# Glutamate dehydrogenase (F1Q2N5) in Canis lupus

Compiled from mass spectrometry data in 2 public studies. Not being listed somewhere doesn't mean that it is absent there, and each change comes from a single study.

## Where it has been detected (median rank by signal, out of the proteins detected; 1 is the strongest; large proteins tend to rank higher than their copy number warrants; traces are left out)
mammary tumor — rank 500 of 2000 (1 study)

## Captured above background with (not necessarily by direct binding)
claudin 10b pull-down vs GFP alone — anti-GFP pull-downs from MDCK-C7 cells expressing tagged human claudins or GFP — 2.7x (n=4)
claudin 12 pull-down vs GFP alone — anti-GFP pull-downs from MDCK-C7 cells expressing tagged human claudins or GFP — 2.2x (n=4)